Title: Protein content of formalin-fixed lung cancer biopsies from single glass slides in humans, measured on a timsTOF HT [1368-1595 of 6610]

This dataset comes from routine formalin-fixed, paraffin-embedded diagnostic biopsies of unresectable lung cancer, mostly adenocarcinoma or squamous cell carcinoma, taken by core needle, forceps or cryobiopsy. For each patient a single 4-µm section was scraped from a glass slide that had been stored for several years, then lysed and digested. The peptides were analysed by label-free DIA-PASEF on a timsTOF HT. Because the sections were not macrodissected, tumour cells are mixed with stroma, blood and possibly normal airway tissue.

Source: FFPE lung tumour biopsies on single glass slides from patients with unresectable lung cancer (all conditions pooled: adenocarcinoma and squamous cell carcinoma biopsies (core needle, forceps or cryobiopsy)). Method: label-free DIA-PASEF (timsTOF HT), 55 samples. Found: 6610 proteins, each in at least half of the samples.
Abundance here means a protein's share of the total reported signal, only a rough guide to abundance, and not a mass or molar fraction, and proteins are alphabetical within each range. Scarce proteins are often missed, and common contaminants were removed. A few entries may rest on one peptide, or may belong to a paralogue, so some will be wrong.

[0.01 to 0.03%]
gene	name
ABHD10	Palmitoyl-protein thioesterase ABHD10, mitochondrial
ABHD11	sn-1-specific diacylglycerol lipase ABHD11
ABI1	Abl interactor 1
ACAD9	Complex I assembly factor ACAD9, mitochondrial
ADD3	Gamma-adducin
ADH1B	All-trans-retinol dehydrogenase [NAD(+)] ADH1B
AFG3L2	Mitochondrial inner membrane m-AAA protease component AFG3L2
AHCYL1	S-adenosylhomocysteine hydrolase-like protein 1
AHNAK2	Protein AHNAK2
AIF1	Allograft inflammatory factor 1
AKAP12	A-kinase anchor protein 12
AMPD2	AMP deaminase 2
AP2B1	AP-2 complex subunit beta
AP2M1	AP-2 complex subunit mu
APOC3	Apolipoprotein C-III
APOO	MICOS complex subunit MIC26
ARL1	ADP-ribosylation factor-like protein 1
ARPC5	Actin-related protein 2/3 complex subunit 5
ARPC5L	Actin-related protein 2/3 complex subunit 5-like protein
ATP2B1	Plasma membrane calcium-transporting ATPase 1
ATP5MK	ATP synthase F(0) complex subunit k, mitochondrial
ATP6V1D	V-type proton ATPase subunit D
BAK1	Bcl-2 homologous antagonist/killer
BZW2	eIF5-mimic protein 1
C8A	Complement component C8 alpha chain
C8G	Complement component C8 gamma chain
CACNG6	Voltage-dependent calcium channel gamma-6 subunit
CAPRIN1	Caprin-1
CASP3	Caspase-3
CAV1	Caveolin-1
CCDC124	Coiled-coil domain-containing protein 124
CD55	Complement decay-accelerating factor
CDK5RAP3	CDK5 regulatory subunit-associated protein 3
CDS2	Phosphatidate cytidylyltransferase 2
CHMP4B	Charged multivesicular body protein 4b
CKAP5	Cytoskeleton-associated protein 5
COL10A1	Collagen alpha-1(X) chain
COPS4	COP9 signalosome complex subunit 4
CPA4	Carboxypeptidase A4
CPSF1	Cleavage and polyadenylation specificity factor subunit 1
CPSF6	Cleavage and polyadenylation specificity factor subunit 6
CPT2	Carnitine O-palmitoyltransferase 2, mitochondrial
CTNNB1	Catenin beta-1
CXCL12	Stromal cell-derived factor 1
DBN1	Drebrin
DBT	Lipoamide acyltransferase component of branched-chain alpha-keto acid dehydrogenase complex, mitochondrial
DCXR	L-xylulose reductase
DDB1	DNA damage-binding protein 1
DDX18	ATP-dependent RNA helicase DDX18
DDX41	Probable ATP-dependent RNA helicase DDX41
DHCR24	Delta(24)-sterol reductase
DNAJA2	DnaJ homolog subfamily A member 2
DRG1	Developmentally-regulated GTP-binding protein 1
DYNC1I2	Cytoplasmic dynein 1 intermediate chain 2
ECHDC1	Ethylmalonyl-CoA decarboxylase
EIF2AK2	Interferon-induced, double-stranded RNA-activated protein kinase
EIF3E	Eukaryotic translation initiation factor 3 subunit E
EIF5A	Eukaryotic translation initiation factor 5A-1
ENDOD1	Endonuclease domain-containing 1 protein
EVI2B	Protein EVI2B
FAF2	FAS-associated factor 2
FAM162A	Protein FAM162A
FAM83H	Protein FAM83H
FAM98A	Protein FAM98A
GALM	Galactose mutarotase
GGT5	Glutathione hydrolase 5 proenzyme
GIMAP4	GTPase IMAP family member 4
GLTP	Glycolipid transfer protein
GMFB	Glia maturation factor beta
GOT1	Aspartate aminotransferase, cytoplasmic
GPNMB	Transmembrane glycoprotein NMB
GPS1	COP9 signalosome complex subunit 1
GPX4	Phospholipid hydroperoxide glutathione peroxidase GPX4
GRPEL1	GrpE protein homolog 1, mitochondrial
GSTM3	Glutathione S-transferase Mu 3
GUSB	Beta-glucuronidase
HINT2	Adenosine 5'-monophosphoramidase HINT2
HPCAL1	Hippocalcin-like protein 1
HSD17B12	Very-long-chain 3-oxoacyl-CoA reductase
HUWE1	E3 ubiquitin-protein ligase HUWE1
IKBIP	Inhibitor of nuclear factor kappa-B kinase-interacting protein
ISG15	Ubiquitin-like protein ISG15
ITGB3	Integrin beta-3
IVD	Isovaleryl-CoA dehydrogenase, mitochondrial
JPT1	Jupiter microtubule associated homolog 1
LAMA3	Laminin subunit alpha-3
LAMA5	Laminin subunit alpha-5
LNPK	Endoplasmic reticulum junction formation protein lunapark
LXN	Latexin
LYPLA1	Acyl-protein thioesterase 1
MCAM	Cell surface glycoprotein MUC18
MGAT2	Alpha-1,6-mannosyl-glycoprotein 2-beta-N-acetylglucosaminyltransferase
MGST1	Microsomal glutathione S-transferase 1
MMUT	Methylmalonyl-CoA mutase, mitochondrial
MPP1	55 kDa erythrocyte membrane protein
MRPL50	Large ribosomal subunit protein mL50
MTCH2	Mitochondrial carrier homolog 2
MUC5B	Mucin-5B
MX1	Interferon-induced GTP-binding protein Mx1
MYO1B	Unconventional myosin-Ib
NAA50	N-alpha-acetyltransferase 50
NDUFA6	NADH dehydrogenase [ubiquinone] 1 alpha subcomplex subunit 6
NEFL	Neurofilament light polypeptide
NES	Nestin
NIPSNAP3A	Protein NipSnap homolog 3A
NQO1	NAD(P)H dehydrogenase [quinone] 1
NSDHL	Sterol-4-alpha-carboxylate 3-dehydrogenase, decarboxylating
NUCB2	Nucleobindin-2
NUP43	Nucleoporin Nup43
OLA1	Obg-like ATPase 1
PAPSS1	Bifunctional 3'-phosphoadenosine 5'-phosphosulfate synthase 1
PBDC1	Protein PBDC1
PCBD1	Pterin-4-alpha-carbinolamine dehydratase
PDIA5	Protein disulfide-isomerase A5
PFDN4	Prefoldin subunit 4
PIN1	Peptidyl-prolyl cis-trans isomerase NIMA-interacting 1
PITRM1	Presequence protease, mitochondrial
POR	NADPH--cytochrome P450 reductase
PPIL1	Peptidyl-prolyl cis-trans isomerase-like 1
PPIL3	Peptidyl-prolyl cis-trans isomerase-like 3
PPL	Periplakin
PPP1CC	Serine/threonine-protein phosphatase PP1-gamma catalytic subunit
PPP1R8	Nuclear inhibitor of protein phosphatase 1
PPP1R9B	Neurabin-2
PRAM1	PML-RARA-regulated adapter molecule 1
PSMB8	Proteasome subunit beta type-8
PSMD2	26S proteasome non-ATPase regulatory subunit 2
PSMD8	26S proteasome non-ATPase regulatory subunit 8
PTRHD1	Putative peptidyl-tRNA hydrolase PTRHD1
RAB5A	Ras-related protein Rab-5A
RAB9A	Ras-related protein Rab-9A
RANGAP1	Ran GTPase-activating protein 1
RAVER1	Ribonucleoprotein PTB-binding 1
RCC2	Protein RCC2
RELA	Transcription factor p65
RPL34	Large ribosomal subunit protein eL34
RPRD1B	Regulation of nuclear pre-mRNA domain-containing protein 1B
SCPEP1	Retinoid-inducible serine carboxypeptidase
SCRIB	scribble planar cell polarity protein
SERPINB8	Serpin B8
SERPINF1	Pigment epithelium-derived factor
SF3A2	Splicing factor 3A subunit 2
SFXN1	Sideroflexin-1
SLC1A5	Neutral amino acid transporter B(0)
SMARCA2	SWI/SNF-related matrix-associated actin-dependent regulator of chromatin subfamily A member 2
SMU1	WD40 repeat-containing protein SMU1
SNAP23	Synaptosomal-associated protein 23
SNAPIN	SNARE-associated protein Snapin
SNRPE	Small nuclear ribonucleoprotein E
SNX6	Sorting nexin-6
SPCS3	Signal peptidase complex subunit 3
SRP68	Signal recognition particle subunit SRP68
SRRT	Serrate RNA effector molecule homolog
STK24	Serine/threonine-protein kinase 24
SWAP70	Switch-associated protein 70
TAP2	Antigen peptide transporter 2
TBL2	Transducin beta-like protein 2
TFCP2	Alpha-globin transcription factor CP2
THBS2	Thrombospondin-2
THRAP3	Thyroid hormone receptor-associated protein 3
TIMM44	Mitochondrial import inner membrane translocase subunit TIM44
TMEM165	Putative divalent cation/proton antiporter TMEM165
TMEM258	Dolichyl-diphosphooligosaccharide--protein glycosyltransferase subunit TMEM258
TPM2	Tropomyosin beta chain
TRAK2	Trafficking kinesin-binding protein 2
TRIM29	Tripartite motif-containing protein 29
TWF1	Twinfilin-1
TWF2	Twinfilin-2
TXNDC17	Thioredoxin domain-containing protein 17
TXNRD1	Thioredoxin reductase 1, cytoplasmic
UBAP2L	Ubiquitin-associated protein 2-like
UBE2M	NEDD8-conjugating enzyme Ubc12
UNC45A	Protein unc-45 homolog A
USP10	Ubiquitin carboxyl-terminal hydrolase 10
UTRN	Utrophin
VBP1	Prefoldin subunit 3
VDAC3	Non-selective voltage-gated ion channel VDAC3

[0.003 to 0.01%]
gene	name
ACSL3	Fatty acid CoA ligase Acsl3
AGT	Angiotensinogen
APPL1	DCC-interacting protein 13-alpha
ARF5	ADP-ribosylation factor 5
ARHGEF6	Rho guanine nucleotide exchange factor 6
ATP6V1F	V-type proton ATPase subunit F
ATXN2L	Ataxin-2-like protein
AZGP1	Zinc-alpha-2-glycoprotein
CFAP20	Cilia- and flagella-associated protein 20
CNN2	Calponin-2
COX6B1	Cytochrome c oxidase subunit 6B1
CREB1	Cyclic AMP-responsive element-binding protein 1
CRKL	Crk-like protein
DDAH2	Putative hydrolase DDAH2
DDX23	Probable ATP-dependent RNA helicase DDX23
DNM1L	Dynamin-1-like protein
EEA1	Early endosome antigen 1
GASK1B	Golgi-associated kinase 1B
GCA	Grancalcin
HS1BP3	HCLS1-binding protein 3
IGLV1-51	Immunoglobulin lambda variable 1-51
LRRC40	Leucine-rich repeat-containing protein 40
MAPK3	Mitogen-activated protein kinase 3
MCM6	DNA replication licensing factor MCM6
MECP2	Methyl-CpG-binding protein 2
MGP	Matrix Gla protein
MRPL12	Large ribosomal subunit protein bL12m
MUCL1	Mucin-like protein 1
MYO1F	Unconventional myosin-If
MYO6	Unconventional myosin-VI
NDUFB5	NADH dehydrogenase [ubiquinone] 1 beta subcomplex subunit 5, mitochondrial
NDUFB8	NADH dehydrogenase [ubiquinone] 1 beta subcomplex subunit 8, mitochondrial
NDUFV3	NADH dehydrogenase [ubiquinone] flavoprotein 3, mitochondrial
NMT1	Glycylpeptide N-tetradecanoyltransferase 1
OSTF1	Osteoclast-stimulating factor 1
PDLIM4	PDZ and LIM domain protein 4
PFDN1	Prefoldin subunit 1
PRKACB	cAMP-dependent protein kinase catalytic subunit beta
PRMT5	Protein arginine N-methyltransferase 5
PRTN3	Myeloblastin
PSMD7	26S proteasome non-ATPase regulatory subunit 7
PTGR1	Prostaglandin reductase 1
QSOX1	Sulfhydryl oxidase 1
SMC2	Structural maintenance of chromosomes protein 2
SMC3	Structural maintenance of chromosomes protein 3
SNRPA	U1 small nuclear ribonucleoprotein A
TIAL1	Nucleolysin TIAR
TMEM43	Transmembrane protein 43
TOM1	Target of Myb1 membrane trafficking protein
YTHDF2	YTH domain-containing family protein 2
ZC3H15	Zinc finger CCCH domain-containing protein 15